CRTAP Cartilage-associated protein, Homo sapiens (entries 1 to 278 of 834)

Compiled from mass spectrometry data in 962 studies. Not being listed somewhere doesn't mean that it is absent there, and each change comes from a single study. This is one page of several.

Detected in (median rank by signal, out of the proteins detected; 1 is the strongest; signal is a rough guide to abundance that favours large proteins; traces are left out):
• decidua | rank 120 of 1900 (1 study)
• HFFF2 cells | rank 230 of 6700 (1 study)
• OV231 cells | rank 260 of 7200 (1 study)
• fibroblasts (Homo sapiens with Murine respirovirus) | rank 270 of 7300 (1 study)
• HFFF2 cells (Homo sapiens with Human betaherpesvirus 5) | rank 280 of 6800 (1 study)
• NCH82 cells | rank 180 of 2600 (1 study)
• Hs 578T cells | rank 270 of 5600 (2 studies, 240 to 300)
• cancer-associated fibroblasts | rank 390 of 6700 (2 studies, 340 to 440)
• RD cells (Homo sapiens with Enterovirus A71) | rank 260 of 2600 (1 study)
• fibroblasts (Homo sapiens with Human betaherpesvirus 5) | rank 440 of 6900 (1 study)
• patient-derived glioblastoma cells | rank 350 of 4100 (1 study)
• HFF-1 cells (Homo sapiens with Human betaherpesvirus 5) | rank 400 of 5100 (1 study)
• osteoblasts | rank 490 of 7100 (1 study)
• hepatic stellate cells | rank 470 of 6400 (1 study)
• fibroblasts | rank 440 of 5700 (6 studies, 270 to 590)
• BJ fibroblasts | rank 290 of 2500 (1 study)
• bone marrow mesenchymal stromal cells | rank 410 of 4800 (2 studies, 310 to 510)
• MRC-5 cells (Homo sapiens with Simian adenovirus Y25 with Severe acute respiratory syndrome coronavirus 2) | rank 460 of 5900 (1 study)
• lentoid bodies | rank 600 of 8700 (1 study)
• CHME3 cells | rank 410 of 3800 (1 study)
• aortic smooth muscle cells | rank 490 of 5300 (1 study)
• 1BR3-hTERT cells | rank 590 of 7400 (1 study)
• endometrial stromal cells | rank 250 of 1300 (1 study)
• HFFF-TERT fibroblasts | rank 660 of 6900 (2 studies, 460 to 860)
• HFFF-TERT fibroblasts (Homo sapiens with Vaccinia virus) | rank 660 of 6900 (2 studies, 500 to 820)
• cytotrophoblast progenitor cells | rank 430 of 2900 (1 study)
• IMR-90 cells | rank 700 of 7500 (1 study)
• TIG-3 cells | rank 680 of 6700 (1 study)
• kidney tubular epithelial cells | rank 800 of 9200 (1 study)
• 1321N1 cells | rank 870 of 11000 (1 study)
• proximal tubular epithelial cells | rank 680 of 6400 (1 study)
• hematopoietic stem cells | rank 500 of 3500 (1 study)
• mesenchymal stem cells | rank 600 of 4800 (4 studies, 320 to 1600)
• skin tumor | rank 700 of 6500 (1 study)
• RH36 cells | rank 570 of 4300 (1 study)
• LP-1 cells | rank 800 of 8100 (1 study)
• CuFi-5 cells | rank 540 of 3700 (1 study)
• PEO1 cells | rank 710 of 6300 (1 study)
• HBLAK cells | rank 440 of 2400 (1 study)
• Tig120 fibroblasts | rank 530 of 3500 (1 study)
• N/TERT-1 keratinocytes | rank 750 of 6900 (1 study)
• valve interstitial cells | rank 790 of 7600 (1 study)
• astrocytes (Homo sapiens with Human immunodeficiency virus 1 with Severe acute respiratory syndrome coronavirus 2) | rank 680 of 5600 (1 study)
• astrocytes (Homo sapiens with Severe acute respiratory syndrome coronavirus 2) | rank 680 of 5600 (1 study)
• bone marrow mesenchymal stem cells | rank 590 of 4000 (3 studies, 550 to 1000)
• dermal fibroblasts | rank 700 of 5300 (10 studies, middle half 570 to 910)
• myoblasts (Homo sapiens with Zika virus) | rank 560 of 3300 (1 study)
• bone marrow stromal cells | rank 520 of 2800 (2 studies, 170 to 870)
• H4 cells | rank 710 of 5100 (1 study)
• choroid plexus organoids | rank 790 of 6300 (1 study)
• olfactory neuroepithelial cells | rank 540 of 2900 (1 study)
• pancreatic cancer cells | rank 810 of 6300 (3 studies, 500 to 3200)
• 143B cells | rank 690 of 4500 (1 study)
• retinal pigment epithelium | rank 870 of 7100 (1 study)
• KURAMOCHI cells | rank 730 of 5100 (1 study)
• QH cells | rank 620 of 3500 (1 study)
• cultured adipocytes | rank 800 of 6000 (1 study)
• HFFF-TERT fibroblasts (Homo sapiens with Human betaherpesvirus 5) | rank 880 of 7000 (2 studies, 820 to 930)
• KYSE-270 cells | rank 960 of 8300 (1 study)
• articular chondrocytes | rank 900 of 7200 (1 study)
• cholangiocytes | rank 920 of 7500 (1 study)
• mesangial cells | rank 890 of 6800 (1 study)
• HFF-1 cells (Homo sapiens with Monkeypox virus) | rank 600 of 3000 (1 study)
• HFF-1 cells | rank 740 of 4700 (4 studies, 440 to 1300)
• SGBS preadipocytes | rank 560 of 2600 (1 study)
• BJ-5ta cells | rank 880 of 6400 (1 study)
• OV81.2 cells | rank 930 of 7200 (1 study)
• SW1710 cells | rank 550 of 2500 (1 study)
• iPSC-derived cardioids | rank 750 of 4600 (1 study)
• bone marrow mesenchymal progenitor cells | rank 650 of 3500 (1 study)
• HSMM-C3 cells | rank 720 of 4100 (1 study)
• pericytes (Homo sapiens with Severe acute respiratory syndrome coronavirus 2) | rank 910 of 6500 (1 study)
• SaOS-2 cells | rank 830 of 5400 (2 studies, 130 to 1500)
• AC16 cells | rank 910 of 6500 (2 studies, 840 to 980)
• cardiac fibroblasts | rank 640 of 3200 (2 studies, 630 to 660)
• astrocytes | rank 790 of 4800 (2 studies, 630 to 950)
• SF188 cells | rank 600 of 2800 (1 study)
• iPSC-derived endothelial cells | rank 940 of 6700 (1 study)
• adipose-derived stem cells | rank 640 of 3100 (1 study)
• WM239A cells | rank 990 of 7200 (1 study)
• pericytes | rank 940 of 6500 (1 study)
• U-87 MG cells | rank 1000 of 7400 (3 studies, 470 to 1900)
• pericytes (Homo sapiens with Human immunodeficiency virus 1 with Severe acute respiratory syndrome coronavirus 2) | rank 950 of 6500 (1 study)
• hTERT RPE-1 cells | rank 1000 of 7100 (3 studies, 440 to 1700)
• RD cells | rank 1000 of 7700 (2 studies, 630 to 1500)
• VL-17A cells | rank 940 of 6100 (1 study)
• testicular peritubular cells | rank 610 of 2600 (2 studies, 600 to 620)
• ARPE-19 cells | rank 990 of 6600 (2 studies, 840 to 1100)
• LPS141 cells | rank 1000 of 6600 (1 study)
• iPSC-derived astrocytes | rank 1000 of 6800 (4 studies, 830 to 1300)
• Flp-In 293 cells | rank 1100 of 7700 (1 study)
• 1411H cells | rank 570 of 2100 (1 study)
• H1792 cells | rank 680 of 2900 (1 study)
• THP-1 macrophages (Homo sapiens with Vaccinia virus) | rank 1100 of 7200 (1 study)
• dental pulp stem cells | rank 840 of 4400 (1 study)
• SK-MEL-28 cells | rank 1100 of 7000 (2 studies, 960 to 1200)
• skin fibroblasts | rank 810 of 4100 (9 studies, middle half 540 to 1100)
• A-498 cells | rank 930 of 5300 (2 studies, 880 to 980)
• fibroblasts (Homo sapiens with human cytomegalovirus) | rank 1000 of 6600 (1 study)
• BT-549 cells | rank 990 of 5900 (4 studies, 840 to 1200)
• Huh7 cells (Homo sapiens with MERS coronavirus) | rank 1100 of 6900 (1 study)
• MRC-5 cells | rank 770 of 3500 (3 studies, 450 to 1400)
• OECM-1 cells | rank 1100 of 6700 (1 study)
• MFM223 and MDA-MB-231 cells | rank 1100 of 6900 (1 study)
• MO3.13 cells | rank 580 of 2000 (3 studies, 550 to 590)
• Caki-1 cells | rank 700 of 2800 (2 studies, 530 to 870)
• DKFZ-BT40 cells | rank 1000 of 5600 (1 study)
• iPSC-derived podocytes | rank 780 of 3400 (1 study)
• SNU-387 cells | rank 1100 of 6300 (2 studies, 790 to 1300)
• foreskin fibroblasts | rank 750 of 3000 (3 studies, 650 to 930)
• DKFZ-BT66 cells | rank 1000 of 5700 (1 study)
• renal proximal tubular epithelial cells | rank 1200 of 7500 (1 study)
• Mast97 cells | rank 1300 of 8700 (1 study)
• renal proximal tubular epithelial cells (Homo sapiens with BK polyomavirus) | rank 1200 of 7500 (1 study)
• OPM-2 cells | rank 1200 of 8100 (1 study)
• osteosarcoma cells | rank 1200 of 7100 (1 study)
• neuroepithelial stem cells | rank 790 of 3200 (1 study)
• cervical squamous cell carcinoma cells | rank 1100 of 6300 (1 study)
• HUVEC | rank 1100 of 6500 (5 studies, 670 to 1800)
• OVSAHO cells | rank 1000 of 5000 (1 study)
• OMM2.3 cells | rank 830 of 3300 (1 study)
• HPNE cells | rank 1000 of 4900 (1 study)
• EA.hy926 cells | rank 1300 of 7900 (2 studies, 1200 to 1400)
• C-28/I2 cells | rank 900 of 3800 (1 study)
• placenta barrier model | rank 1200 of 7000 (1 study)
• Expi293F cells | rank 870 of 3400 (1 study)
• JHOC-5 cells | rank 1200 of 6900 (2 studies, 1200 to 1300)
• glioblastoma stem cells | rank 820 of 2900 (2 studies, 510 to 1100)
• iPSC-derived astrocytes (Homo sapiens with JC polyomavirus) | rank 1300 of 7600 (1 study)
• cortex-derived Silk-Ovarioids | rank 370 of 580 (1 study)
• IGROV1 cells | rank 1100 of 5200 (1 study)
• MKL-1 cells (Homo sapiens with Merkel cell polyomavirus) | rank 960 of 3900 (1 study)
• medulla-derived Silk-Ovarioids | rank 370 of 580 (1 study)
• liver endothelial cells | rank 1400 of 8400 (1 study)
• bone marrow-derived mesenchymal stromal cells | rank 400 of 650 (1 study)
• SKOV3-IP1 cells | rank 1200 of 6300 (1 study)
• NCI-H1975 cells | rank 1400 of 7900 (1 study)
• intracellular in epithelial cells (Pseudomonas aeruginosa with Homo sapiens) | rank 1000 of 4200 (1 study)
• GAMG cells | rank 1300 of 7000 (2 studies, 1100 to 1500)
• WI-38 cells | rank 790 of 2500 (1 study)
• iPSC-derived skeletal muscle cells | rank 540 of 1200 (1 study)
• liver sinusoidal endothelial cells | rank 1300 of 6800 (1 study)
• triple-negative breast cancer cells | rank 760 of 2300 (1 study)
• Hs68 cells | rank 540 of 1200 (1 study)
• hESC-derived organoids | rank 1400 of 7200 (1 study)
• H1975 cells | rank 880 of 3000 (1 study)
• HFFF-TERT fibroblasts (Homo sapiens with human cytomegalovirus) | rank 1200 of 5800 (1 study)
• coronary artery endothelial cells | rank 1000 of 3900 (4 studies, 860 to 1900)
• HMC3 cells | rank 1500 of 8100 (2 studies, 1200 to 1700)
• skeletal muscle myotubes | rank 950 of 3400 (2 studies, 830 to 1100)
• RCC4 cells | rank 1300 of 6300 (1 study)
• myoblasts | rank 850 of 2700 (2 studies, 520 to 1200)
• neural stem cells | rank 1500 of 8400 (2 studies, 1300 to 1700)
• brain microvascular endothelial cells | rank 1100 of 4900 (5 studies, 940 to 1400)
• A2780 cells | rank 1400 of 7300 (3 studies, 1000 to 2400)
• THP-1 cells (Homo sapiens with Semliki Forest virus) | rank 1200 of 4900 (1 study)
• cartilage chondrocytes | rank 930 of 3100 (1 study)
• iPSC-derived myoblasts | rank 1300 of 5700 (1 study)
• glioblastoma cells | rank 1400 of 6800 (4 studies, 250 to 3300)
• bone marrow stromal stem cells | rank 1000 of 3700 (1 study)
• bladder cancer cell lines | rank 1200 of 4900 (1 study)
• BT40 cells | rank 1200 of 4600 (1 study)
• synovial fibroblasts | rank 1100 of 4100 (2 studies, 880 to 1300)
• Huh7 cells (Homo sapiens with SARS coronavirus) | rank 1400 of 6500 (1 study)
• PeTa cells | rank 1000 of 3700 (1 study)
• THP-1 macrophages | rank 1200 of 4800 (8 studies, middle half 1000 to 1500)
• iPSC-derived cardiomyocytes | rank 1400 of 6200 (5 studies, 840 to 3700)
• endothelial cells | rank 900 of 2700 (2 studies, 450 to 1300)
• HK-2 cells (Homo sapiens with Severe acute respiratory syndrome coronavirus 2) | rank 1100 of 4300 (1 study)
• KGN cells | rank 1100 of 4100 (3 studies, 800 to 1100)
• MNT-1 cells | rank 1300 of 5800 (2 studies, 1100 to 1600)
• menstrual blood-derived mesenchymal stem cells | rank 630 of 1300 (1 study)
• iPSC-derived midbrain dopaminergic neurons | rank 1500 of 6800 (2 studies, 910 to 2000)
• amniotic fluid cells | rank 920 of 2700 (1 study)
• midbrain organoids | rank 1400 of 6300 (1 study)
• cardiac microtissue | rank 1000 of 3300 (1 study)
• LN-229 cells | rank 950 of 2900 (1 study)
• meibomian gland carcinoma cells | rank 1100 of 3800 (1 study)
• oral squamous cell carcinoma | rank 1200 of 4600 (1 study)
• cancer cell lines | rank 1500 of 6900 (2 studies, 960 to 2100)
• aortic endothelial cells | rank 1400 of 6100 (2 studies, 1200 to 1600)
• ES-2 cells | rank 1300 of 4800 (1 study)
• Panc-1 cells | rank 1400 of 6200 (6 studies, 1300 to 1900)
• lung endothelial cells | rank 1700 of 8500 (1 study)
• umbilical vein endothelial cells | rank 1400 of 5600 (4 studies, 720 to 1700)
• THP-1 cells | rank 1300 of 4800 (16 studies, middle half 1000 to 1500)
• glioma stem cells | rank 1600 of 7000 (3 studies, 1100 to 1900)
• HEL cells | rank 1400 of 5500 (1 study)
• IMR-32 cells | rank 1100 of 3200 (1 study)
• blood outgrowth endothelial cells | rank 1700 of 8300 (1 study)
• SCC-25 cells | rank 1100 of 3300 (1 study)
• SK-OV-3 cells | rank 1300 of 4800 (3 studies, 760 to 1400)
• pancreatic tumor stroma | rank 840 of 1900 (1 study)
• imBMEP-A cells | rank 1100 of 3500 (1 study)
• U2OS cells | rank 1400 of 5400 (17 studies, middle half 1200 to 1700)
• embryoid bodies | rank 1700 of 7200 (1 study)
• ovarian clear cell carcinoma cells | rank 1500 of 6100 (1 study)
• OVCAR-3 cells | rank 1800 of 8700 (2 studies, 870 to 2800)
• Hs 766T cells | rank 960 of 2400 (2 studies, 840 to 1100)
• cardiac endothelial cells | rank 1800 of 8400 (1 study)
• 786-O cells | rank 860 of 1900 (2 studies, 750 to 960)
• podocytes | rank 1000 of 2700 (2 studies, 840 to 1200)
• brain endothelial cells | rank 1800 of 8500 (1 study)
• RPTEC/TERT1 cells | rank 1100 of 3300 (2 studies, 1100 to 1200)
• Ewing sarcoma cells | rank 1700 of 7300 (1 study)
• A375 cells | rank 1500 of 5800 (13 studies, middle half 1300 to 1900)
• pleura | rank 1500 of 5500 (1 study)
• endothelial colony forming cells | rank 1800 of 8300 (1 study)
• MEL202 R625G-DEG cells | rank 1800 of 7900 (1 study)
• U937 cells | rank 1500 of 5400 (6 studies, 1100 to 2400)
• brown adipocytes | rank 1100 of 3100 (1 study)
• SiHa cells (Homo sapiens with Human papillomavirus type 16) | rank 1300 of 3900 (1 study)
• SK-MEL-2 cells | rank 1600 of 6600 (1 study)
• giant cell tumor of bone cells | rank 1700 of 7000 (1 study)
• SK-HEP-1 cells | rank 1200 of 3600 (1 study)
• dermal lymphatic endothelial cells | rank 1400 of 4600 (1 study)
• DAOY cells | rank 1600 of 5900 (2 studies, 1300 to 1900)
• MDA-MB-231 cells | rank 1300 of 4300 (36 studies, middle half 1000 to 1700)
• PC-3 cells | rank 1700 of 6400 (9 studies, middle half 1000 to 2000)
• kidney endothelial cells | rank 1900 of 8500 (1 study)
• NCI-H1650 cells | rank 1200 of 3300 (1 study)
• RPE1 cells | rank 1300 of 3800 (4 studies, 1100 to 1700)
• circulating osteoprogenitor cells | rank 1100 of 2900 (1 study)
• induced pluripotent stem cells | rank 1800 of 7300 (18 studies, middle half 1400 to 2100)
• LN-18 cells | rank 990 of 2300 (1 study)
• pancreatic tumor | rank 1800 of 7600 (3 studies, 1400 to 2400)
• keratinocytes | rank 1300 of 4000 (5 studies, 1200 to 2200)
• brainstem organoids | rank 1200 of 3000 (1 study)
• WaGa cells (Homo sapiens with Merkel cell polyomavirus) | rank 1400 of 4200 (1 study)
• iPSC-derived cardiac cells | rank 1800 of 6800 (1 study)
• HFE145 cells | rank 1000 of 2400 (1 study)
• BLM cells | rank 1900 of 7700 (1 study)
• pancreatic stellate cells | rank 1400 of 4200 (1 study)
• 2102Ep cells | rank 1200 of 3200 (1 study)
• NT2-D1 cells | rank 1500 of 4800 (1 study)
• MIA PaCa-2 cells | rank 1600 of 5600 (10 studies, middle half 1200 to 2100)
• dermal microvascular endothelial cells | rank 1800 of 6700 (2 studies, 1500 to 2000)
• U251 cells | rank 1600 of 5400 (3 studies, 910 to 1800)
• intervertebral disc (Homo sapiens with Mycobacterium tuberculosis) | rank 810 of 1400 (1 study)
• embryonic stem cells | rank 1800 of 7100 (6 studies, 700 to 2700)
• Huh7 xenograft tumor (Homo sapiens with Mus musculus) | rank 1500 of 4400 (1 study)
• granulosa cells | rank 1400 of 4000 (4 studies, 1000 to 1700)
• A375R cells | rank 1700 of 5600 (1 study)
• Huh7 cells | rank 1900 of 7400 (9 studies, middle half 1500 to 2000)
• H1944 cells | rank 1100 of 2700 (1 study)
• H460 cells | rank 1500 of 4800 (2 studies, 940 to 2100)
• gingival epithelial cells | rank 750 of 1100 (1 study)
• HCCLM3 cells | rank 1700 of 5800 (1 study)
• liver spheroids | rank 1700 of 5900 (1 study)
• fibroblastic foci | rank 1000 of 2000 (2 studies, 800 to 1200)
• SK-N-SH cells (Homo sapiens with Japanese encephalitis virus) | rank 1300 of 3200 (1 study)
• SK-N-SH cells | rank 1300 of 3300 (1 study)
• CHLA-266 cells | rank 1200 of 2700 (1 study)
• ovarian tumor | rank 2000 of 7300 (3 studies, 2000 to 3300)
• SK-MEL-147 cells | rank 2100 of 8000 (1 study)
• rectal cancer | rank 1500 of 4000 (1 study)
• PNT1A cells | rank 1700 of 5300 (1 study)
• limbal epithelial stem cells | rank 1500 of 4100 (1 study)
• A549 cells (Homo sapiens with Human adenovirus C serotype 5) | rank 1700 of 5600 (1 study)
• trophectoderm stem cells | rank 1300 of 3000 (1 study)
• HepG2 cells | rank 1800 of 6200 (19 studies, middle half 1500 to 2300)
• ReN-derived astrocytes | rank 1100 of 2300 (1 study)
• T24 cells | rank 1300 of 3000 (3 studies, 680 to 2100)
• MM6 cells | rank 1800 of 5900 (1 study)
• ACHN cells | rank 1400 of 3400 (1 study)
• Patu-T cells | rank 1200 of 2800 (1 study)
• myotubes | rank 1200 of 2500 (3 studies, 860 to 1200)
• telencephalic organoids | rank 1800 of 5900 (1 study)
• DU145 cells | rank 1900 of 6200 (2 studies, 1800 to 1900)
• 3D bone model | rank 1400 of 3300 (1 study)
• CaOV3 cells | rank 1700 of 5000 (1 study)
• hCMEC/D3 cells | rank 1800 of 5500 (2 studies, 1600 to 1900)
• pancreatic duct-like organoids | rank 1700 of 5200 (2 studies, 1600 to 1900)
• A673 cells | rank 1900 of 5900 (2 studies, 1400 to 2300)
• A431 cells | rank 2200 of 8000 (2 studies, 1100 to 3200)
• MAST109 cells | rank 2300 of 8700 (1 study)
• ECRF24 cells | rank 1400 of 3300 (1 study)
• SH-SY5Y cells | rank 2100 of 7300 (12 studies, middle half 1900 to 2400)